# Proteins in tissue of the elliptical star coral Dichocoenia stokesii from Florida reefs (1 to 240 of 720)

This page describes protein extracted from the tissue covering skeleton fragments of Dichocoenia stokesii, a Caribbean coral highly susceptible to stony coral tissue loss disease. Healthy and diseased colonies are combined. The extract contains the coral host together with its photosynthetic dinoflagellate symbionts and bacteria, and proteins were identified by matching to sequences from related corals, Symbiodinium and a metagenome assembled from the samples.

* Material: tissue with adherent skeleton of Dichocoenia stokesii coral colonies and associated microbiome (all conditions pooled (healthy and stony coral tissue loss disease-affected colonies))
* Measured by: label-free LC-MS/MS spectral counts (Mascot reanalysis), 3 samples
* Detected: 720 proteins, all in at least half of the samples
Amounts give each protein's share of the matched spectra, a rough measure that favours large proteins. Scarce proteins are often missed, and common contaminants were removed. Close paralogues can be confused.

1. AWC38_SpisGene10873, Histone H4 from Stylophora pistillata: 2.9%
2. PMEA_00020439, Spectrin alpha chain from Pocillopora meandrina: 2.3%
3. A0A2B4SNI6, Tubulin beta chain from Stylophora pistillata: 1.7%
4. PLOB_00035837, Actin from Porites lobata: 1.7%
5. PMEA_00002586, Clathrin heavy chain from Pocillopora meandrina: 1.6%
6. PMEA_00015541, Tubulin alpha chain from Pocillopora meandrina: 1.4%
7. P5673_011710, ATP synthase subunit beta from Acropora cervicornis: 1.3%
8. Flna, Filamin-A from Stylophora pistillata: 1.1%
9. PMEA_00026380, Uncharacterized protein from Pocillopora meandrina: 0.99%
10. PMEA_00016023, EF-hand domain-containing protein from Pocillopora meandrina: 0.87%
11. AWC38_SpisGene5058, Myosin heavy chain, striated muscle from Stylophora pistillata: 0.85%
12. PMEA_00014507, Spectrin beta chain from Pocillopora meandrina: 0.85%
13. A0AAU9X4Y2, ZP domain-containing protein from Pocillopora meandrina: 0.71%
14. P5673_032104, vesicle-fusing ATPase from Acropora cervicornis: 0.64%
15. Dync1h1, Dynein heavy chain, cytoplasmic from Stylophora pistillata: 0.62%
16. A0A2B4T1C4, ATP synthase subunit alpha from Stylophora pistillata: 0.61%
17. A0A9W9ZMD0, Ras- protein Rab-1A from Desmophyllum pertusum: 0.59%
18. MGAL_10B092169A, Actin from Mytilus galloprovincialis: 0.59%
19. Hsp90b1, Endoplasmin from Stylophora pistillata: 0.55%
20. PMEA_00010499, Aldehyde dehydrogenase domain-containing protein from Pocillopora meandrina: 0.52%
21. P5673_007829, Elongation factor 2 from Acropora cervicornis: 0.49%
22. P5673_009254, Sodium/potassium-transporting ATPase subunit alpha from Acropora cervicornis: 0.49%
23. hsp90a.1, Heat shock protein HSP 90-alpha 1 from Stylophora pistillata: 0.48%
24. A0A2B4S625, 6-phosphogluconate dehydrogenase, decarboxylating from Stylophora pistillata: 0.44%
25. A0A2B4R8X2, RNA helicase from Stylophora pistillata: 0.43%
26. RAB2, Ras-related protein Rab-2 from Stylophora pistillata: 0.41%
27. ACTN1, Alpha-actinin-1 from Stylophora pistillata: 0.4%
28. PMEA_00026193, Uncharacterized protein from Pocillopora meandrina: 0.4%
29. PMEA_00032556, Arginine kinase from Pocillopora meandrina: 0.4%
30. AP1B1, AP complex subunit beta from Stylophora pistillata: 0.39%
31. PEVE_00038364, Coatomer subunit alpha from Porites evermanni: 0.39%
32. P5673_021639, Enolase from Acropora cervicornis: 0.37%
33. PMEA_00021912, Sorting nexin-2 from Pocillopora meandrina: 0.36%
34. LOC118404505, Elongation factor 1-alpha from Branchiostoma floridae: 0.36%
35. PMEA_00025624, AP-2 complex subunit alpha from Pocillopora meandrina: 0.35%
36. Prdx4, thioredoxin-dependent peroxiredoxin from Stylophora pistillata: 0.35%
37. A0ABN8LFA5, Glutamate dehydrogenase from Porites evermanni: 0.34%
38. A0AAD9QPL0, Ras-related protein Rab-11A from Acropora cervicornis: 0.34%
39. PLOB_00048033, Uncharacterized protein from Porites lobata: 0.34%
40. PLOB_00026455, H15 domain-containing protein from Porites lobata: 0.32%
41. IDH2, Isocitrate dehydrogenase from Desmophyllum pertusum: 0.32%
42. PMEA_00010932, Heat shock protein 70 from Pocillopora meandrina: 0.31%
43. PMEA_00016227, Glyceraldehyde-3-phosphate dehydrogenase from Pocillopora meandrina: 0.31%, detected in 2 of 3
44. ahcy-b, Adenosylhomocysteinase from Stylophora pistillata: 0.31%
45. P5673_001309, non-specific serine/threonine protein kinase from Acropora cervicornis: 0.31%
46. TLN1, Talin-1 from Stylophora pistillata: 0.31%
47. P5673_019148, Chaperone protein DnaK from Acropora cervicornis: 0.3%
48. PMEA_00024759, Propionyl-CoA carboxylase beta chain, mitochondrial from Pocillopora meandrina: 0.3%
49. A0A2B4SKV8, 60 kDa heat shock protein, mitochondrial from Stylophora pistillata: 0.29%
50. PRDX1, thioredoxin-dependent peroxiredoxin from Stylophora pistillata: 0.29%
51. copg2, Coatomer subunit gamma from Stylophora pistillata: 0.29%
52. PMEA_00009509, C2 domain-containing protein from Pocillopora meandrina: 0.29%
53. PLOB_00005117, EF-hand domain-containing protein from Porites lobata: 0.28%
54. A0A2B4SHH0, Ras-related protein Rab-10 from Stylophora pistillata: 0.28%
55. PMEA_00006131, Guanine nucleotide-binding protein G(I) subunit alpha from Pocillopora meandrina: 0.28%
56. PEVE_00012132, phosphoenolpyruvate carboxykinase (GTP) from Porites evermanni: 0.27%
57. VHAA, H(+)-transporting two-sector ATPase from Stylophora pistillata: 0.27%
58. A0A2B4RGQ6, AP-1 complex subunit gamma from Stylophora pistillata: 0.27%
59. P5673_003394, Protein disulfide-isomerase from Acropora cervicornis: 0.27%
60. A0A2B4S2E1, 40S ribosomal protein S3 from Stylophora pistillata: 0.27%
61. PEVE_00043990, ADP-ribosylation factor from Porites evermanni: 0.26%
62. PMEA_00008696, FERM domain-containing protein from Pocillopora meandrina: 0.25%
63. PMEA_00012634, EF-hand domain-containing protein from Pocillopora meandrina: 0.25%
64. Actr3, Actin-related protein 3 from Stylophora pistillata: 0.25%
65. PMEA_00007414, Vinculin from Pocillopora meandrina: 0.24%
66. A0A2B4RPG0, cAMP-dependent protein kinase type I-alpha regulatory subunit from Stylophora pistillata: 0.24%
67. PMEA_00033027, ADP/ATP translocase from Pocillopora meandrina: 0.24%
68. A0A9X0CLC9, Serine/threonine-protein phosphatase from Desmophyllum pertusum: 0.23%
69. A0A2B4RY17, Guanine nucleotide-binding protein G(s) subunit alpha from Stylophora pistillata: 0.23%
70. PMEA_00029085, Proteasome subunit alpha type from Pocillopora meandrina: 0.23%
71. AP1M1, AP-1 complex subunit mu-1 from Stylophora pistillata: 0.23%
72. A0A2B4S655, 26S proteasome regulatory subunit 6B from Stylophora pistillata: 0.23%
73. PMEA_00015272, Calreticulin from Pocillopora meandrina: 0.23%
74. Rps9, Small ribosomal subunit protein uS4 from Stylophora pistillata: 0.22%
75. Flo-1, Flotillin-1 from Stylophora pistillata: 0.22%
76. PMEA_00000730, Aspartate aminotransferase from Pocillopora meandrina: 0.22%
77. PLOB_00039705, Urease from Porites lobata: 0.22%
78. A0AAD9V5E1, Splicing factor 3B subunit 1 from Acropora cervicornis: 0.22%
79. RPS2, Small ribosomal subunit protein uS5 from Desmophyllum pertusum: 0.22%
80. EIF4A2, RNA helicase from Stylophora pistillata: 0.22%
81. PMEA_00026719, small monomeric GTPase from Pocillopora meandrina: 0.21%
82. PMEA_00033889, Aminopeptidase from Pocillopora meandrina: 0.21%
83. PTPN11, protein-tyrosine-phosphatase from Stylophora pistillata: 0.21%
84. A0AAD9Q3V8, Proteasome subunit beta from Acropora cervicornis: 0.21%
85. Act87E, Actin-87E from Drosophila melanogaster: 0.21%
86. PRKG1, cGMP-dependent protein kinase from Desmophyllum pertusum: 0.21%
87. Rps13, Small ribosomal subunit protein uS15 from Stylophora pistillata: 0.21%
88. PLOB_00046541, Nucleoside diphosphate kinase from Porites lobata: 0.21%
89. A0A2B4SIK4, Ras-like protein RAS2 from Stylophora pistillata: 0.21%
90. A0AAU9VYN8, Histone H2A from Pocillopora meandrina: 0.2%
91. eef1a, Elongation factor 1-alpha from Stylophora pistillata: 0.2%
92. PMEA_00019401, small monomeric GTPase from Pocillopora meandrina: 0.2%
93. PMEA_00034913, Coatomer subunit beta from Pocillopora meandrina: 0.2%
94. PMEA_00015799, C-1-tetrahydrofolate synthase, cytoplasmic from Pocillopora meandrina: 0.2%
95. A0A2B4RDT0, RuvB-like helicase from Stylophora pistillata: 0.19%
96. A0A2B4RSK6, Small ribosomal subunit protein eS1 from Stylophora pistillata: 0.19%
97. PMEA_00020687, Succinate dehydrogenase [ubiquinone] flavoprotein subunit, mitochondrial from Pocillopora meandrina: 0.19%
98. PMEA_00034533, glutamyl aminopeptidase from Pocillopora meandrina: 0.19%, detected in 2 of 3
99. A0A9W9YNU3, Ras-related protein Rab-14 from Desmophyllum pertusum: 0.19%
100. PMEA_00015967, Beta'-coat protein from Pocillopora meandrina: 0.19%
101. SHMT2, Serine hydroxymethyltransferase from Stylophora pistillata: 0.19%
102. A0A2B4RKT5, Actin-related protein 2-B from Stylophora pistillata: 0.18%
103. PRDX6_1, Peroxiredoxin-6 from Desmophyllum pertusum: 0.18%
104. A0A2B4RB17, Large ribosomal subunit protein eL30 from Stylophora pistillata: 0.18%
105. A0A2B4SWT8, small monomeric GTPase from Stylophora pistillata: 0.18%
106. Snx6, Sorting nexin from Stylophora pistillata: 0.18%
107. OS493_013006, Alpha-actinin from Desmophyllum pertusum: 0.18%
108. PMEA_00001013, Vacuolar protein sorting-associated protein 35 from Pocillopora meandrina: 0.18%
109. PMEA_00027465, Glucose-6-phosphate isomerase from Pocillopora meandrina: 0.18%
110. PMEA_00025519, Peptidase M20 dimerisation domain-containing protein from Pocillopora meandrina: 0.18%
111. MACF1, Microtubule-actin cross-linking factor 1, isoforms 1/2/3/5 from Stylophora pistillata: 0.18%, detected in 2 of 3
112. rpl4b, 60S ribosomal protein L4-B from Stylophora pistillata: 0.18%
113. PEVE_00039202, Spectrin beta chain from Porites evermanni: 0.18%, detected in 2 of 3
114. PMEA_00034222, Transaldolase from Pocillopora meandrina: 0.18%
115. A0A9X0A6S7, Ras- protein Rab-8A from Desmophyllum pertusum: 0.18%
116. A0A2B4RB66, 60S acidic ribosomal protein P0 from Stylophora pistillata: 0.18%
117. A0A2B4RKT3, 26S proteasome non-ATPase regulatory subunit 2 from Stylophora pistillata: 0.17%
118. A0A2B4RTU5, Failed axon connections-like from Stylophora pistillata: 0.17%, detected in 2 of 3
119. P5673_019923, Core histone macro-H2A.1 from Acropora cervicornis: 0.17%
120. ruvbl2, RuvB-like helicase from Stylophora pistillata: 0.17%
121. P5673_020134, Dolichyl-diphosphooligosaccharide--protein glycosyltransferase 48 kDa subunit from Acropora cervicornis: 0.17%
122. P5673_029815, Multifunctional protein ADE2 from Acropora cervicornis: 0.17%
123. PMEA_00008409, Coatomer subunit delta from Pocillopora meandrina: 0.17%
124. P5673_030864, Phosphate carrier protein from Acropora cervicornis: 0.17%
125. CROCC, Rootletin from Stylophora pistillata: 0.17%, detected in 2 of 3
126. PMEA_00027741, Glycylpeptide N-tetradecanoyltransferase from Pocillopora meandrina: 0.17%
127. Gnaq, Guanine nucleotide-binding protein subunit alpha from Stylophora pistillata: 0.16%
128. P5673_020612, Actin-3 from Acropora cervicornis: 0.16%
129. PMEA_00019662, TATA-binding protein interacting (TIP20) domain-containing protein from Pocillopora meandrina: 0.16%
130. PMEA_00005733, Calcium-transporting ATPase from Pocillopora meandrina: 0.16%
131. PEVE_00035298, AAA+ ATPase domain-containing protein from Porites evermanni: 0.16%
132. PMEA_00031477, Pyruvate carboxylase from Pocillopora meandrina: 0.16%
133. PMEA_00012855, Uncharacterized protein from Pocillopora meandrina: 0.16%
134. P5673_016086, Calpain-9 from Acropora cervicornis: 0.15%
135. Nnt, NAD(P) transhydrogenase, mitochondrial from Stylophora pistillata: 0.15%
136. GDI1, Rab GDP dissociation inhibitor from Stylophora pistillata: 0.15%
137. P5673_016859, Myosin regulatory light polypeptide 9 from Acropora cervicornis: 0.15%
138. RPS4, 40S ribosomal protein S4 from Desmophyllum pertusum: 0.15%
139. A0ABN8QUX8, Prohibitin from Porites evermanni: 0.15%
140. IQGAP1, Ras GTPase-activating-like protein IQGAP1 from Stylophora pistillata: 0.15%
141. PMEA_00033299, serine--tRNA ligase from Pocillopora meandrina: 0.15%
142. PMEA_00030315, ILEI/PANDER domain-containing protein from Pocillopora meandrina: 0.15%, detected in 2 of 3
143. cct4, T-complex protein 1 subunit delta from Stylophora pistillata: 0.15%, detected in 2 of 3
144. PMEA_00019409, Alpha-1,4 glucan phosphorylase from Pocillopora meandrina: 0.15%
145. PLOB_00039822, Triosephosphate isomerase from Porites lobata: 0.15%
146. P5673_000779, Elongation factor Tu, mitochondrial from Acropora cervicornis: 0.15%, detected in 2 of 3
147. g6pd, Glucose-6-phosphate 1-dehydrogenase from Stylophora pistillata: 0.14%
148. AWC38_SpisGene1471, Uncharacterized protein from Stylophora pistillata: 0.14%, detected in 2 of 3
149. PMEA_00005683, Phosphoglycerate kinase from Pocillopora meandrina: 0.14%
150. VHA55, Vacuolar proton pump subunit B from Stylophora pistillata: 0.14%
151. PMEA_00010816, GH18 domain-containing protein from Pocillopora meandrina: 0.14%, detected in 2 of 3
152. PMEA_00022913, Propionyl-CoA carboxylase alpha chain, mitochondrial from Pocillopora meandrina: 0.14%, detected in 2 of 3
153. A0A2B4SN84, Citrate synthase from Stylophora pistillata: 0.14%
154. A0A2B4RSF8, Large ribosomal subunit protein uL14 from Stylophora pistillata: 0.14%
155. A0A2B4SIZ0, Mitochondrial-processing peptidase subunit beta from Stylophora pistillata: 0.14%
156. PMEA_00011500, PCI domain-containing protein from Pocillopora meandrina: 0.14%, detected in 2 of 3
157. PMEA_00009218, ENTH domain-containing protein from Pocillopora meandrina: 0.14%
158. A0AAU9XKM3, Dynein light chain 2 from Pocillopora meandrina: 0.14%
159. A0A2B4RPC4, AP complex subunit sigma from Stylophora pistillata: 0.14%
160. A0A2B4SPI2, Small ribosomal subunit protein uS9 from Stylophora pistillata: 0.14%
161. PMEA_00035040, Aminopeptidase from Pocillopora meandrina: 0.13%
162. PMEA_00010081, T-complex protein 1 subunit gamma from Pocillopora meandrina: 0.13%
163. PSMB8, Proteasome subunit beta from Stylophora pistillata: 0.13%
164. RPS28C, Small ribosomal subunit protein eS28x from Arabidopsis thaliana: 0.13%
165. DLG3_2, Disks large 3 from Desmophyllum pertusum: 0.13%
166. OS493_030115, phosphoenolpyruvate mutase from Desmophyllum pertusum: 0.13%
167. A0A9W9ZYW9, FERM domain-containing protein from Desmophyllum pertusum: 0.13%, detected in 2 of 3
168. IARS, Isoleucine--tRNA ligase, cytoplasmic from Stylophora pistillata: 0.13%
169. PMEA_00001740, Protein lin-7 homolog from Pocillopora meandrina: 0.13%
170. A0ABN8QR49, VP26B protein from Porites lobata: 0.13%
171. Ap3d1, AP-3 complex subunit delta from Stylophora pistillata: 0.13%
172. PMEA_00025588, Branched-chain-amino-acid aminotransferase from Pocillopora meandrina: 0.13%, detected in 2 of 3
173. PMEA_00033859, Glutamate--tRNA ligase from Pocillopora meandrina: 0.13%, detected in 2 of 3
174. A0A2B4SFC6, Transforming protein RhoA from Stylophora pistillata: 0.13%, detected in 2 of 3
175. PMEA_00025158, Band 7 domain-containing protein from Pocillopora meandrina: 0.13%
176. PEVE_00023810, Dolichyl-diphosphooligosaccharide--protein glycosyltransferase subunit STT3A from Porites evermanni: 0.13%
177. A0A2B4SHF5, Ras-related protein Rab-25 from Stylophora pistillata: 0.13%
178. PMEA_00034906, Protein transport protein Sec31A from Pocillopora meandrina: 0.13%
179. PMEA_00011552, Bifunctional purine biosynthesis protein ATIC from Pocillopora meandrina: 0.13%
180. FSCN1, Fascin from Desmophyllum pertusum: 0.13%, detected in 2 of 3
181. PMEA_00033715, Translocon Sec61/SecY plug domain-containing protein from Pocillopora meandrina: 0.13%
182. A0ABN8LSS8, Actin-related protein 2/3 complex subunit 4 from Porites evermanni: 0.13%
183. PMEA_00013266, Neutral alpha-glucosidase AB from Pocillopora meandrina: 0.12%
184. RpS18, Small ribosomal subunit protein uS13 from Desmophyllum pertusum: 0.12%
185. PLOB_00011627, T-complex protein 1 subunit alpha from Porites lobata: 0.12%
186. LOC118403582, Dolichyl-diphosphooligosaccharide--protein glycosyltransferase subunit STT3B from Branchiostoma floridae: 0.12%
187. OS493_011726, C2 domain-containing protein from Desmophyllum pertusum: 0.12%
188. LMNB1, Lamin-B1 from Stylophora pistillata: 0.12%
189. Add1, Alpha-adducin from Stylophora pistillata: 0.12%
190. PMEA_00021713, PH domain-containing protein from Pocillopora meandrina: 0.12%, detected in 2 of 3
191. PMEA_00023189, Phosphatase PP2A regulatory subunit A/Splicing factor 3B subunit 1-like HEAT repeat domain-containing protein from Pocillopora meandrina: 0.12%, detected in 2 of 3
192. PMEA_00008168, ABC-type glutathione-S-conjugate transporter from Pocillopora meandrina: 0.12%
193. A0A2B4S4B1, 14-3-3 protein-like from Stylophora pistillata: 0.12%
194. A0A2B4RQA6, U6 snRNA-associated Sm-like protein LSm2 from Stylophora pistillata: 0.12%
195. A0A2B4SHZ4, Serine/threonine-protein phosphatase from Stylophora pistillata: 0.12%
196. CANX, Calnexin from Stylophora pistillata: 0.12%, detected in 2 of 3
197. A0A2B4RW40, Dipeptidase from Stylophora pistillata: 0.12%, detected in 2 of 3
198. MDH2, Malate dehydrogenase from Desmophyllum pertusum: 0.12%
199. A0AAU9X8P8, RNA helicase from Pocillopora meandrina: 0.12%
200. A0ABN8PDF6, EF-hand domain-containing protein from Porites lobata: 0.12%
201. MUT, methylmalonyl-CoA mutase from Stylophora pistillata: 0.12%
202. A0ABN8SHL7, Aconitate hydratase from Porites evermanni: 0.12%
203. PMEA_00028990, Alanine--tRNA ligase from Pocillopora meandrina: 0.12%, detected in 2 of 3
204. Eftud2, 116 kDa U5 small nuclear ribonucleoprotein component from Stylophora pistillata: 0.12%
205. PMEA_00025312, Small ribosomal subunit protein uS10 from Pocillopora meandrina: 0.12%
206. PEVE_00037598, T-complex protein 1 subunit epsilon from Porites evermanni: 0.12%
207. HADHA, Trifunctional enzyme subunit alpha, mitochondrial from Stylophora pistillata: 0.12%, detected in 2 of 3
208. A0A2B4RXJ2, Interleukin enhancer-binding factor 2-like from Stylophora pistillata: 0.12%
209. A0AAU9XWC7, Small nuclear ribonucleoprotein Sm D2 from Pocillopora meandrina: 0.11%
210. A0A2B4SQ00, Proteasome subunit alpha type from Stylophora pistillata: 0.11%
211. PEVE_00037785, EF-hand domain-containing protein from Porites evermanni: 0.11%, detected in 2 of 3
212. PMEA_00021138, Tight junction protein ZO-1-like from Pocillopora meandrina: 0.11%, detected in 2 of 3
213. P5673_001641, T-complex protein 1 subunit beta from Acropora cervicornis: 0.11%
214. PDCD6IP, Programmed cell death 6-interacting protein from Stylophora pistillata: 0.11%, detected in 2 of 3
215. A0A2B4RHH5, Enoyl-CoA hydratase, mitochondrial from Stylophora pistillata: 0.11%
216. PMEA_00024563, UDP-glucose:glycoprotein glucosyltransferase from Pocillopora meandrina: 0.11%
217. PMEA_00014126, 26S proteasome regulatory subunit 8 from Pocillopora meandrina: 0.11%
218. PMEA_00028264, EF-hand domain-containing protein from Pocillopora meandrina: 0.11%
219. DPYS, dihydropyrimidinase from Stylophora pistillata: 0.11%, detected in 2 of 3
220. tmsb4, Thymosin beta-4 from Stylophora pistillata: 0.11%, detected in 2 of 3
221. CCBL2, Kynurenine--oxoglutarate transaminase 3 from Stylophora pistillata: 0.11%
222. P5673_009755, Piwi-like protein 2 from Acropora cervicornis: 0.11%
223. ACTR1A, Alpha-centractin from Desmophyllum pertusum: 0.11%
224. A0A7M7N1S2, Ras-related protein Rab from Strongylocentrotus purpuratus: 0.11%
225. OS493_035141, Peptidase A1 domain-containing protein from Desmophyllum pertusum: 0.11%
226. PEVE_00030155, Xylose isomerase from Porites evermanni: 0.11%
227. A0ABN8MD88, AAA+ ATPase domain-containing protein from Porites evermanni: 0.11%
228. PMEA_00025148, TOG domain-containing protein from Pocillopora meandrina: 0.11%
229. PMEA_00009247, RRM domain-containing protein from Pocillopora meandrina: 0.11%
230. PMEA_00009514, Uncharacterized protein from Pocillopora meandrina: 0.1%
231. PMEA_00000084, glutamine--fructose-6-phosphate transaminase (isomerizing) from Pocillopora meandrina: 0.1%
232. OS493_032504, Probable glycerol kinase from Desmophyllum pertusum: 0.1%
233. P5673_013448, ADP/ATP translocase from Acropora cervicornis: 0.1%, detected in 2 of 3
234. PMEA_00013110, Alanine--glyoxylate aminotransferase from Pocillopora meandrina: 0.1%, detected in 2 of 3
235. A0ABN8N376, EF-hand domain-containing protein from Porites evermanni: 0.1%, detected in 2 of 3
236. ACSS3, Acyl-CoA synthetase short-chain family member 3, mitochondrial from Stylophora pistillata: 0.1%
237. A0A2B4SGP9, Proteasome subunit alpha type from Stylophora pistillata: 0.1%
238. A0A2B4S4W6, Catenin beta from Stylophora pistillata: 0.1%
239. fech, Ferrochelatase, mitochondrial from Stylophora pistillata: 0.1%
240. mls, malate synthase from Stylophora pistillata: 0.1%

Histone H4, spectrin, tubulins, actin and clathrin heavy chain are among the most abundant entries, alongside ATP synthase and chaperones such as endoplasmin and HSP90. A bacterial-type chaperone DnaK also appears among the higher-ranked proteins, possibly reflecting associated microbes or symbiont organelles. Protein names derive from homologues in other corals.